**Enoyl-CoA hydratase and 3-hydroxyacyl CoA dehydrogenase (EHHADH) in Canis lupus [E2RNS3]**

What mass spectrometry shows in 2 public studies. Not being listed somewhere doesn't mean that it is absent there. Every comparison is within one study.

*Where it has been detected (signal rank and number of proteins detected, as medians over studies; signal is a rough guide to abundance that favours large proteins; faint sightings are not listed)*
endothelial colony-forming cells | no. 2900 of 7200 (1 study)

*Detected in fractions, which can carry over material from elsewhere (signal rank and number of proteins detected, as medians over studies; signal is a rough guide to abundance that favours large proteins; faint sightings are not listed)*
jejunum, mucus | no. 390 of 3500 (1 study)
duodenum, mucus | no. 410 of 3300 (1 study)
ileum, mucus | no. 590 of 3100 (1 study)
distal colon, mucus | no. 680 of 3600 (1 study)
proximal colon, mucus | no. 710 of 3200 (1 study)
cecum, mucus | no. 700 of 2700 (1 study)